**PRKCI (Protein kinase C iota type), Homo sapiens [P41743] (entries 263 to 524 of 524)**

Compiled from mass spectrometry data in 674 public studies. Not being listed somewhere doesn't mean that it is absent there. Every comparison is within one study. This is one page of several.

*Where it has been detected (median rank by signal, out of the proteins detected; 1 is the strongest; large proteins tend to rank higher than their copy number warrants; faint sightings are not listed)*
  cerebral organoids	#3200 of 6500 (6 studies, 2000 to 4700)
  colorectal cancer organoids	#3200 of 6300 (2 studies, 2100 to 4300)
  ovarian carcinoma	#2600 of 4400 (1 study)
  Hep3B2.1-7 cells	#3200 of 6600 (1 study)
  renal proximal tubular epithelial cells	#3500 of 7500 (1 study)
  SK-N-BE(2)-C cells	#2700 of 4700 (1 study)
  451Lu cells	#2500 of 4000 (1 study)
  A375 cells	#3200 of 6200 (8 studies, middle half 2700 to 3900)
  SH-SY5Y cells	#3500 of 7500 (11 studies, middle half 2800 to 3800)
  T24 cells	#3500 of 7700 (2 studies, 3500 to 3600)
  renal proximal tubular epithelial cells (Homo sapiens with BK polyomavirus)	#3500 of 7500 (1 study)
  fibroblasts	#3400 of 7000 (4 studies, 1200 to 4600)
  liver spheroids	#3100 of 5900 (1 study)
  KGN cells	#2600 of 4200 (2 studies, 2100 to 3200)
  blood	#2400 of 3400 (1 study)
  white matter	#3400 of 6900 (1 study)
  glioblastoma stem cells	#2400 of 3400 (1 study)
  HPNE cells	#2900 of 4900 (1 study)
  H4 neuroglioma cells	#2400 of 3500 (1 study)
  HT-1080 cells	#2900 of 5000 (5 studies, 2200 to 5100)
  MOLT-4 cells	#3100 of 5600 (2 studies, 2600 to 3500)
  glioblastoma cells	#3800 of 8700 (2 studies, 2800 to 4900)
  Ramos cells	#3100 of 5500 (4 studies, 2200 to 4000)
  lung	#4100 of 9800 (2 studies, 3800 to 4400)
  TT cells	#3700 of 8100 (1 study)
  LPS141 cells	#3400 of 6600 (1 study)
  lung adenocarcinoma cells	#3500 of 7100 (2 studies, 2800 to 4200)
  U251 cells	#3400 of 6600 (2 studies, 3300 to 3600)
  fibroblasts (Homo sapiens with Murine respirovirus)	#3600 of 7300 (1 study)
  HMy2.C1R cells	#3700 of 7700 (1 study)
  jejunal enteroids	#3400 of 6700 (1 study)
  substantia nigra	#3000 of 5000 (2 studies, 2900 to 3100)
  iPSC-derived astrocytes	#3500 of 6900 (3 studies, 2400 to 4000)
  kidney tubulointerstitium	#3500 of 6800 (1 study)
  lung tumor	#3500 of 6800 (2 studies, 2800 to 4200)
  patient-derived glioblastoma cells	#2700 of 4100 (1 study)
  urothelial cells	#3700 of 7500 (1 study)
  BT-549 cells	#3300 of 6100 (2 studies, 2700 to 3900)
  U937 cells	#3400 of 6400 (3 studies, 2600 to 4200)
  MCF7 and T47D cells	#3700 of 7400 (1 study)
  SW1990 cells	#3600 of 7000 (1 study)
  HL-60 cells	#3200 of 5500 (2 studies, 2600 to 3700)
  RPMI-8226 cells	#3400 of 6200 (2 studies, 2600 to 4200)
  HEK293T cells (Homo sapiens with Severe acute respiratory syndrome coronavirus 2)	#3100 of 5200 (1 study)
  urothelial cells (Homo sapiens with BK polyomavirus)	#3700 of 7500 (1 study)
  PC-3 cells	#3100 of 5200 (9 studies, middle half 2400 to 3400)
  Huh7 cells (Homo sapiens with SARS coronavirus)	#3500 of 6500 (1 study)
  dentate gyrus	#3000 of 4900 (1 study)
  HepG2 cells	#3700 of 7400 (14 studies, middle half 3000 to 4100)
  Jurkat cells	#3600 of 7100 (10 studies, middle half 3200 to 4400)
  THP-1 cells	#3200 of 5500 (4 studies, 2400 to 4300)
  skin	#2800 of 4300 (2 studies, 2300 to 3400)
  ERα-CALUX cells	#3000 of 4700 (1 study)
  MFM223 and MDA-MB-231 cells	#3600 of 6900 (1 study)
  mesenchymal stem cells	#3600 of 6900 (2 studies, 3300 to 4000)
  SK-N-BE(2) cells	#3500 of 6600 (2 studies, 3500 to 3600)
  HLE-B3 cells	#3000 of 4600 (1 study)
  iPSC-derived astrocytes (Homo sapiens with JC polyomavirus)	#3800 of 7600 (1 study)
  HCT116 cells	#3900 of 7900 (8 studies, middle half 3600 to 4500)
  colorectal tumor	#4000 of 8000 (2 studies, 2600 to 5400)
  melanoma cells	#3800 of 7400 (1 study)
  MM.1S cells	#3700 of 6800 (5 studies, 3300 to 4500)
  kidney	#3600 of 6400 (1 study)
  RC-K8 cells	#3900 of 7800 (1 study)
  HepAD38 cells	#3000 of 4400 (1 study)
  perirhinal cortex	#3100 of 4900 (1 study)
  esophagus	#3500 of 5900 (2 studies, 3400 to 3500)
  SUM159PT cells	#3500 of 6000 (4 studies, 3000 to 4900)
  umbilical vein endothelial cells	#3600 of 6500 (1 study)
  cortical organoids	#3100 of 4800 (3 studies, 2400 to 3500)
  tumor pericytes	#3400 of 5600 (1 study)
  aortic smooth muscle cells	#3300 of 5300 (1 study)
  iPSC-derived midbrain dopaminergic neurons	#3800 of 6800 (2 studies, 3300 to 4300)
  A549 cells (Homo sapiens with Influenza B virus)	#3400 of 5300 (1 study)
  dermal fibroblasts	#3600 of 5900 (3 studies, 3300 to 3700)
  placenta barrier model	#3900 of 7000 (1 study)
  blastocyst	#3500 of 5800 (1 study)
  SKM-1 cells	#3600 of 6000 (1 study)
  BT40 cells	#3200 of 4600 (1 study)
  GP2d cells	#3700 of 6200 (1 study)
  telencephalic organoids	#3600 of 5900 (1 study)
  colon cancer cells	#3700 of 6100 (1 study)
  OCI-AML2 cells	#3400 of 5200 (2 studies, 3000 to 3800)
  DAOY cells	#3600 of 5900 (2 studies, 2500 to 4700)
  HFF-1 cells	#4000 of 7200 (2 studies, 3600 to 4400)
  HFFF-TERT fibroblasts (Homo sapiens with Human betaherpesvirus 5)	#3900 of 7000 (2 studies, 3500 to 4400)
  differentiated neural progenitor cells	#3600 of 5900 (1 study)
  granulosa cells	#3600 of 5700 (1 study)
  cultured adipocytes	#3700 of 6000 (1 study)
  TEX cells	#3900 of 6800 (1 study)
  hippocampus	#3500 of 5300 (1 study)
  WM239A cells	#4000 of 7200 (1 study)
  iPSC-derived neuronal cells	#4200 of 7600 (1 study)
  BE(2)-C cells	#3600 of 5400 (2 studies, 2400 to 4800)
  medulloblastoma	#4300 of 7700 (2 studies, 3300 to 5200)
  metastatic pancreatic ductal adenocarcinoma tumor	#4100 of 7000 (1 study)
  22Rv1 cells	#3800 of 6000 (4 studies, 2000 to 4400)
  1BR3-hTERT cells	#4200 of 7400 (1 study)
  prefrontal cortex	#4600 of 8500 (1 study)
  HUVEC	#4300 of 7500 (4 studies, 3700 to 5800)
  UT-7 cells	#3800 of 5900 (1 study)
  iPSC-derived dopaminergic neurons	#4600 of 8800 (1 study)
  head and neck squamous cell carcinoma tumor	#4800 of 9200 (1 study)
  lymphoma cell lines	#4800 of 9100 (1 study)
  craniopharyngioma	#3600 of 5300 (1 study)
  PNT1A cells	#3700 of 5300 (1 study)
  mesangial cells	#4200 of 6800 (1 study)
  D283 Med cells	#4900 of 9600 (1 study)
  MEL202 R625G-DEG cells	#4500 of 7900 (1 study)
  MV4-11 cells	#4600 of 8100 (2 studies, 4500 to 4600)
  CA1 region of hippocampus	#3700 of 5300 (1 study)
  HFFF2 cells	#4200 of 6700 (1 study)
  MM6 cells	#4000 of 5900 (1 study)
  RS4;11 cells	#3900 of 5800 (1 study)
  jejunal enterocytes	#4100 of 6200 (1 study)
  JeKo-1 cells	#3900 of 5500 (1 study)
  T-ALL cells	#4500 of 7500 (1 study)
  Huh7 cells (Homo sapiens with MERS coronavirus)	#4300 of 6900 (1 study)
  VCaP cells	#4400 of 7100 (1 study)
  exocrine pancreas	#4300 of 6700 (1 study)
  KG-1 cells	#4100 of 6000 (1 study)
  SK-MEL-2 cells	#4300 of 6600 (1 study)
  U1 cells (Homo sapiens with Human immunodeficiency virus 1)	#4200 of 6400 (1 study)
  KBM-7 cells	#4600 of 7500 (1 study)
  colon goblet cells	#4400 of 6800 (1 study)
  brain	#4200 of 6300 (1 study)
  Huh7 cells (Homo sapiens with Severe acute respiratory syndrome coronavirus 2)	#4600 of 7600 (1 study)
  bone marrow mesenchymal stromal cells	#4100 of 5800 (1 study)
  jejunal mucosa	#4300 of 6400 (1 study)
  EA.hy926 cells	#4700 of 7900 (2 studies, 3800 to 5700)
  MEG-01 cells	#4600 of 7300 (2 studies, 4300 to 4900)
  OPM-2 cells	#4900 of 8100 (1 study)
  hepatic stellate cells	#4400 of 6400 (1 study)
  H460 cells	#4400 of 6500 (1 study)
  CD8+ CAR-T cells	#4400 of 6400 (1 study)
  HFFF2 cells (Homo sapiens with Human betaherpesvirus 5)	#4600 of 6800 (1 study)
  colon organoids	#4800 of 7500 (1 study)
  hippocampal graft (Homo sapiens with Mus musculus)	#4900 of 7600 (1 study)
  THP-1 macrophages (Homo sapiens with Vaccinia virus)	#4800 of 7200 (1 study)
  iPSC-derived macrophages	#5400 of 9100 (1 study)
  medulloblastoma tumor	#5300 of 8300 (1 study)
  THP-1 macrophages	#4900 of 7100 (1 study)
  articular chondrocytes	#5000 of 7200 (1 study)
  LP-1 cells	#5400 of 8100 (1 study)
  brain endothelial cells	#5600 of 8500 (1 study)
  mammary xenograft tumor (Homo sapiens with Mus musculus)	#5500 of 8100 (1 study)
  mobilized peripheral blood CD34+ cells	#5600 of 8300 (1 study)
  liver endothelial cells	#5800 of 8400 (1 study)
  aortic endothelial cells	#5800 of 8600 (1 study)
  lung endothelial cells	#5900 of 8500 (1 study)

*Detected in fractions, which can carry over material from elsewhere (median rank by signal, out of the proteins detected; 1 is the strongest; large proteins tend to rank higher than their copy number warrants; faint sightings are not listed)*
  amniotic fluid, extracellular vesicles	#730 of 3400 (1 study)
  LAPC-4 cells, extracellular vesicles	#1200 of 5600 (1 study)
  HEK293F cells, cytoplasm	#1700 of 5700 (1 study)

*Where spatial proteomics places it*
  cytosol, including cytoskeleton	HCC827 cells, MCF7 cells, NCI-H322 cells

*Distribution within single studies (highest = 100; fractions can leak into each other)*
  ovary cancer cell lines 100, kidney cancer cell lines 84, biliary tract cancer cell lines 82, endometrium cancer cell lines 69, down to haematopoietic and lymphoid cancer cell lines 36
  Caki-2 cells 100, Caki-1 cells 55, ACHN cells 38, A-498 cells 24, down to ECRF24 cells 9
  SH-4 cells 100, A375 cells 66, SK-MEL-1 cells 61, G-361 cells 60, down to SK-MEL-3 cells 41
  SU.86.86 cells 100, COR-L24 cells 98, KYSE-270 cells 81, TT cells 38
  embryonic stem cells 100, foreskin fibroblasts 21
  induced pluripotent stem cells 100, iPSC-derived endothelial cells 27, HUVEC 23
  CAL-33 cells 100, SK-N-AS cells 77, HEK293T cells 72, Jurkat cells 35
  U2OS cells 100, HEK293T cells 98, RPE1 cells 88, HCT116 cells 52
  PLC/PRF/5 cells 100, SNU-182 cells 80, Hep3B cells 65, HuH-1 cells 56, down to SNU-387 cells 22
  A431 cells 100, MCF7 cells 65, NCI-H2030 cells 49, NCI-H1975 cells 47, down to Jurkat cells 18
  HPAC cells 100, PANC-1 cells 77, Panc 10.05 cells 76, AsPC-1 cells 76, down to SW1990 cells 52
  OVSAHO cells 100, NIH:OVCAR-3 cells 74, KURAMOCHI cells 49, CaOV3 cells 49, down to A2780 cells 19
  fractions of MDA-MB-231 cells: motile vesicles 100, small extracellular vesicles 89, blebbisomes 81, large extracellular vesicles 36

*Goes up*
  EBV infection (4 days) vs uninfected [primary B cells isolated from human peripheral blood and cultured]: 1.6× (n=3)
  SARS-CoV-2 infection (24 h) vs mock [human Calu-3 cells]: 1.7× (n=3)
  HNF4A DNA-binding domain deletion vs wild type, at day 9 [hepatic progenitor cells (day 9 of differentiation) derived from human embryonic stem cells]: 2.2× (n=4)
  HNF4A SUMO consensus motif mutant (K365R, D367A) vs wild type, at day 9 [hepatic progenitor cells (day 9 of differentiation) derived from human embryonic stem cells]: 1.8× (n=4)
  HNF4A DNA-binding domain deletion vs wild type, at day 16 [immature hepatocytes (day 16 of differentiation) derived from human embryonic stem cells]: 2× (n=4)
  iPSC 201B7 vs parental dermal fibroblasts [human induced pluripotent stem cells 201B7 vs human dermal fibroblasts HDF1388 in culture]: 2.5× (n=3)
  ATP6V1E1 knockdown vs non-targeting control [lysosomes isolated by Lyso-IP from human K562 CRISPRi cells (total lysosomal extract)]: 1.5× (n=3)
  hepatocellular carcinoma tumor vs adjacent non-tumor tissue [liver tissue from patients with hepatocellular carcinoma]: 3.9× (n=124)
  squamous cell carcinoma vs adenocarcinoma [primary non-small cell lung tumours from patients]: 2× (n=24)
  co-culture with neural progenitor cells vs spheroids alone [human MCF-7 breast cancer cells FACS-sorted from 3D spheroids]: 1.5× (n=4)
  MDA-MB-231 triple-negative breast cancer cells vs non-tumorigenic MCF-10A cells [human MDA-MB-231 breast cancer cells vs human MCF-10A breast epithelial cells]: 15× (n=9)
  IGF1 supplementation vs none, day 3 of differentiation [primary human myotubes differentiated in culture from skeletal muscle myoblasts in serum-free medium]: 1.5× (n=4)
  VZV infection (48 h) vs uninfected [human SK-N-BE2 neuroblastoma cells]: 1.6× (n=12)
  1 nM R1881 for 28 h vs DMSO [human VCaP prostate cancer cells after 2 days in hormone-deprived medium]: 1.5× (n=3)
  reconditioning with whole blood vs decellularized [tissue-engineered human veins]: 1.6× (n=15)

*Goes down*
  day 25 vs day 0 of differentiation [human cerebral organoids derived from stem cells]: 1.5× (n=4)
  day 43 vs day 0 of differentiation [human cerebral organoids derived from stem cells]: 1.4× (n=4)
  day 70 vs day 0 of differentiation [human cerebral organoids derived from stem cells]: 1.4× (n=4)
  day 120 vs day 0 of differentiation [human cerebral organoids derived from stem cells]: 1.4× (n=4)
  cortical organoids (IDMA medium) vs undifferentiated iPSCs [10-week cortical organoids differentiated from human induced pluripotent stem cells vs human induced pluripotent stem cells (UCLiOO017-A-1 line)]: 1.8× (n=3)
  IFNα2a vs untreated, in USP18 knockout [human HAP1 cells]: 1.5× (n=3)
  HA-tagged Orf9b expression vs mock, in wild-type cells [human HEK293 cells grown on galactose medium]: quantified only in WT mock (n=4)
  HA-tagged Orf9b expression vs mock, in TOM70 knockdown cells [human HEK293 cells grown on galactose medium]: 1.6× (n=4)
  DMAG-17 (3 days) vs untreated [proliferative early-passage human IMR90 lung fibroblasts]: 1.8× (n=3)
  day 4 vs day 0 of neuronal differentiation [H9 human embryonic stem cells differentiating into induced neurons by NGN2 induction]: 1.4× (n=2)
  day 6 vs day 0 of neuronal differentiation [H9 human embryonic stem cells differentiating into induced neurons by NGN2 induction]: 1.5× (n=2)
  day 8 vs day 0 of neuronal differentiation [H9 human embryonic stem cells differentiating into induced neurons by NGN2 induction]: 1.5× (n=2)
  day 10 vs day 0 of neuronal differentiation [H9 human embryonic stem cells differentiating into induced neurons by NGN2 induction]: 1.6× (n=2)
  day 12 vs day 0 of neuronal differentiation [H9 human embryonic stem cells differentiating into induced neurons by NGN2 induction]: 1.7× (n=2)
  day 40 neurons vs undifferentiated iPSCs [human iPSC-derived NGN2-induced glial-free excitatory neurons (igNeurons) differentiated from iPSCs]: 1.7× (n=3)
  day 60 vs day 5 of maturation, cTnC D65A mutant [human iPSC-derived cardiomyocytes]: 2.3× (n=3)
  iPSC-derived endothelial cells (day 21) vs undifferentiated iPSCs [human iPSC-derived endothelial cells vs human induced pluripotent stem cells]: 3.6× (n=3)
  day 9 of differentiation vs day 0 iPSCs [human Ff-I01 iPSCs differentiated into hepatocyte-like cells in 2D culture]: 1.3× (n=3)
  day 11 of differentiation vs day 0 iPSCs [human Ff-I01 iPSCs differentiated into hepatocyte-like cells in 2D culture]: 1.5× (n=3)
  day 13 of differentiation vs day 0 iPSCs [human Ff-I01 iPSCs differentiated into hepatocyte-like cells in 2D culture]: 1.3× (n=3)
  day 17 of differentiation vs day 0 iPSCs [human Ff-I01 iPSCs differentiated into hepatocyte-like cells in 2D culture]: 1.7× (n=2)
  day 21 of differentiation vs day 0 iPSCs [human Ff-I01 iPSCs differentiated into hepatocyte-like cells in 2D culture]: 2× (n=3)
  differentiation day 1 (24 h) vs proliferating myoblasts (day -1) [immortalized human KM155C25 skeletal muscle satellite cells]: 1.4× (n=3)
  differentiation day 2 (48 h) vs proliferating myoblasts (day -1) [immortalized human KM155C25 skeletal muscle satellite cells]: 1.5× (n=3)
  differentiation day 3 (72 h) vs proliferating myoblasts (day -1) [immortalized human KM155C25 skeletal muscle satellite cells]: 1.5× (n=3)
  differentiation day 4 (96 h) vs proliferating myoblasts (day -1) [immortalized human KM155C25 skeletal muscle satellite cells]: 1.5× (n=3)
  25% cell-free amniotic fluid vs none, both with TGFb [human LX2 hepatic stellate cells]: 1.6× (n=3)
  radioresistant vs parental (radiosensitive) [human MDA-MB-231 triple-negative breast cancer cells]: 1.6× (n=3)
  ALKAL2 with lorlatinib vs ALKAL2 alone, 24 h [human NB1 neuroblastoma cells]: 1.5× (n=2)
  STAU1 knockdown vs control [human RD embryonal rhabdomyosarcoma cells]: 1.8× (n=3)
  differentiated vs undifferentiated, wild type [human SH-SY5Y neuroblastoma cells]: 1.6× (n=3)
  FB23-2 (8 µM, 24 h) vs DMSO [patient-derived SU-DIPGXIII diffuse midline glioma cells]: quantified only in DMSO control (n=3)

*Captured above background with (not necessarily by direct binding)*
  CAR-BirA BioID vs control construct [streptavidin pull-downs from human 16HBE bronchial epithelial cells]: 5.9× (n=4)
  IL-23alpha co-IP vs empty vector, both UV-irradiated [co-immunoprecipitates from transfected human cells]: 4.8× (n=3)
  EPHB6-BirA*-FLAG pull-down vs YFP-BirA*-FLAG control [streptavidin pull-downs from human Flp-In T-REx HEK293 cells expressing BirA* fusion proteins, treated with tetracycline and biotin]: 11× (n=3)
  TwinStrep-AMPK alpha1 pull-down vs vector control pull-down [Strep affinity pull-downs from human HEK293T cells]: 5.4× (n=3)
  HA-GABARAP-L2 WT pull-down vs HA-only control [anti-HA pull-downs from human HEK293T cells]: quantified only in GABARAP-L2 WT (n=3)
  HA-GABARAP-L2 S87/88A pull-down vs HA-only control [anti-HA pull-downs from human HEK293T cells]: quantified only in S87/88A (n=3)
  HA-GABARAP-L2 S87/88D pull-down vs HA-only control [anti-HA pull-downs from human HEK293T cells]: quantified only in S87/88D (n=3)
  HDAC1-BirA* pull-down vs BirA*-NLS [streptavidin pull-downs from human HEK293T cells transiently expressing BirA* fusion proteins]: 3.5× (n=3)
  TurboID::SQSTM1 pull-down vs TurboID alone [streptavidin pull-downs of biotinylated proteins from human HEK-293T cells transduced with lentiviral constructs]: 35× (n=4)
  Flag-p62 pull-down vs empty vector pull-down [anti-Flag pull-downs from human HEK293T cells]: quantified only in Flag-p62 (n=3)
  EPHA2-BirA*-FLAG BioID vs YFP-BirA*-FLAG control [streptavidin pull-downs from human HEK293 T-REx cells expressing BirA*-FLAG fusions, induced with tetracycline and treated with biotin]: 11× (n=3)
  His-VHHp62 pull-down vs beads without VHHp62 [anti-His magnetic bead pull-downs from lysates of human Huh7 cells]: 17× (n=3)
  TurboID-TRIM52 pull-down vs TurboID-EGFP pull-down, both untreated [streptavidin pull-downs of biotinylated proteins from human RKO cells expressing TurboID-TRIM52 vs streptavidin pull-downs of biotinylated proteins from human RKO cells expressing TurboID-EGFP]: 15× (n=3)
  GFP-TPX2 pull-down vs GFP alone [anti-GFP pull-downs from human U2OS cells]: quantified only in GFP-TPX2 (n=3)
  MX2-TurboID fusion vs TurboID released from MX2 (T2A control), no interferon [streptavidin pull-downs of biotinylated proteins from human U87-MG cells expressing doxycycline-induced MX2 constructs with TurboID]: 4.5× (n=4)
  MX2-TurboID fusion vs TurboID released from MX2 (T2A control), both infected with HSV-1 [streptavidin pull-downs of biotinylated proteins from human U87-MG cells expressing doxycycline-induced MX2 constructs with TurboID]: 5.3× (n=4)

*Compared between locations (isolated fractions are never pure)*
  nucleus vs cytosol, resting cells [Homo sapiens CD4+ T cells]: 3.7× lower (n=3)
  membrane/organelle fraction vs cytosol, resting cells [Homo sapiens CD4+ T cells]: 2.1× lower (n=3)
  embryonic stem cells vs foreskin fibroblasts [Homo sapiens]: 4.8× higher (n=3)
  fibroblasts vs iPSCs [Homo sapiens]: 1.5× lower (n=3)
  foreskin fibroblasts vs HS980 embryonic stem cells [Homo sapiens]: 1.4× lower (n=3)
  HCT116 vs HCT15 cells, both with BSA vehicle [Homo sapiens]: 2.3× lower (n=6)
  nuclear fraction vs cytoplasmic fraction [Homo sapiens HEK293F cells]: 3.9× lower (n=4)
  HepG2 cells vs PH5CH hepatocytes [Homo sapiens]: 1.7× lower (n=3)
  HUVECs vs iPSCs [Homo sapiens]: 4.4× lower (n=3)
  neurites vs somata, wild-type ZNF804A [Homo sapiens iPSC-derived cortical neurons]: 1.6× higher (n=5)
  KURAMOCHI vs OVSAHO cells [Homo sapiens]: 2× lower (n=6)
  KURAMOCHI vs NIHOVCAR3 cells [Homo sapiens]: 1.5× lower (n=6)

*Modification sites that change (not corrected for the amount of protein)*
  S11 phosphorylation (P41743): 10% serum (10 min) vs untreated [human ML-1 cells]: 16× higher (n=4)
  S11 phosphorylation (P41743): cisplatin for 24 h vs untreated, V5 control cells [human OVCAR5 ovarian cancer cells]: 2.8× higher (n=4)
  S11 phosphorylation (P41743): cisplatin for 24 h vs untreated, V5-CT45 cells [human OVCAR5 ovarian cancer cells]: 2.5× higher (n=4)
  S19 phosphorylation (P41743): 10% serum (10 min) vs untreated [human cardiac myocytes (HCM) in culture]: 2.6× higher (n=4)
  S242 phosphorylation (P41743): vvDD-IL2 vaccinia virus infection vs mock [human PANC-1 pancreatic carcinoma cells]: 3× higher (n=4)
  S247 phosphorylation (P41743): 10% serum (10 min) vs untreated [human ML-1 cells]: 1.9× lower (n=4)
  S8 phosphorylation (P41743): 10% serum (10 min) vs untreated [human ML-1 cells]: 53× higher (n=4)
  S8 phosphorylation (P41743): cisplatin for 24 h vs untreated, V5 control cells [human OVCAR5 ovarian cancer cells]: 2.1× higher (n=4)
  T412 phosphorylation (P41743): hypoxia and glucose deprivation vs normoxia and glucose-replete [human 5637 bladder cancer cells]: 2.1× higher (n=3)
  T412 phosphorylation (P41743): bFGF (50 ng/ml, 5 min) vs PBS, both with DMSO pretreatment [human D425 medulloblastoma cells]: 1.4× lower (n=3)
  T412 phosphorylation (P41743): bFGF (50 ng/ml, 5 min) vs PBS, both with Prostetin pretreatment [human D425 medulloblastoma cells]: 1.4× lower (n=3)
  T412 phosphorylation (P41743): vvDD-IL2 vaccinia virus infection vs mock [human PANC-1 pancreatic carcinoma cells]: 1.7× lower (n=4)
  T412 phosphorylation (P41743): okadaic acid vs untreated [human retinal pigment epithelial cells]: 1.3× higher (n=3)
  T412 phosphorylation (P41743): kinase-dead DYRK1A(K188R)-SFB vs wild-type DYRK1A-SFB overexpression [human RPE-1 retinal pigment epithelial cells]: 1.6× lower (n=4)
  T412 phosphorylation (P41743): 2 µM rosiglitazone vs solvent control [differentiated human SGBS adipocytes at day 12]: 2× lower (n=4)
  T564 phosphorylation (P41743): cisplatin for 24 h vs untreated, V5 control cells [human OVCAR5 ovarian cancer cells]: 1.6× lower (n=4)
  T564 phosphorylation (P41743): cisplatin for 24 h vs untreated, V5-CT45 cells [human OVCAR5 ovarian cancer cells]: 2.2× lower (n=4)
  T564 phosphorylation (P41743): 2 µM rosiglitazone vs solvent control [differentiated human SGBS adipocytes at day 12]: 8.7× lower (n=4)
  Y219 phosphorylation (P41743): additional 10% serum (10 min) vs untreated [human SU-DHL-4 cells]: 5.3× higher (n=4)